Title: PS 16:1_18:1

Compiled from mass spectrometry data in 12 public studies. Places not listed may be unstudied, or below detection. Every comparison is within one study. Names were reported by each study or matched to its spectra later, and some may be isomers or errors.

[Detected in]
• MIA PaCa-2 cells (Homo sapiens): 2 studies
• Abram cells (Canis lupus familiaris): 1 study
• Angus cells (Canis lupus familiaris): 1 study
• Bliley cells (Canis lupus familiaris): 1 study
• C2 cells (Canis lupus familiaris): 1 study
• CML10C2 cells (Canis lupus familiaris): 1 study
• CML6M cells (Canis lupus familiaris): 1 study
• CMT12 cells (Canis lupus familiaris): 1 study
• CMT27 cells (Canis lupus familiaris): 1 study
• CTAC cells (Canis lupus familiaris): 1 study
• Cindy-HSA cells (Canis lupus familiaris): 1 study
• D17 cells (Canis lupus familiaris): 1 study
• DH82 cells (Canis lupus familiaris): 1 study
• Den-HSA cells (Canis lupus familiaris): 1 study
• Gracie cells (Canis lupus familiaris): 1 study
• HMPOS cells (Canis lupus familiaris): 1 study
• Jones cells (Canis lupus familiaris): 1 study
• Kinsey cells (Canis lupus familiaris): 1 study
• McKinley cells (Canis lupus familiaris): 1 study
• Nike cells (Canis lupus familiaris): 1 study
• OS24 cells (Canis lupus familiaris): 1 study
• OSA8 cells (Canis lupus familiaris): 1 study
• PARKS cells (Canis lupus familiaris): 1 study
• SB cells (Canis lupus familiaris): 1 study
• STSA-1 cells (Canis lupus familiaris): 1 study
• Tyler1 cells (Canis lupus familiaris): 1 study
• Tyler2 cells (Canis lupus familiaris): 1 study
• HEK293 cells (Homo sapiens): 1 study
• tongue (Homo sapiens): 1 study
• MDA-MB-231 cells (Homo sapiens): 1 study
• A375 cells (Homo sapiens): 1 study
• A549 cells (Homo sapiens): 1 study
• A549 cells (Homo sapiens with Rickettsia parkeri): 1 study
• PANC-1 cells (Homo sapiens): 1 study
• Hep3B cells (Homo sapiens): 1 study
• RCC4 cells (Homo sapiens): 1 study
• C2C12 cells (Mus musculus): 1 study
• brain (Mus musculus): 1 study
• ear skin (Mus musculus): 1 study
• eye (Mus musculus): 1 study
• spleen (Myotis lucifugus): 1 study
• spleen (Myotis lucifugus with Pseudogymnoascus destructans): 1 study
• white adipose tissue (Myotis lucifugus): 1 study

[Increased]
• human Panc1 pancreatic ductal adenocarcinoma cells | gemcitabine-resistant vs control | 2.9× (n=3)

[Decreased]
• human MiaPaCa2 pancreatic cancer cells | gemcitabine-resistant vs control | 1.9× (n=3)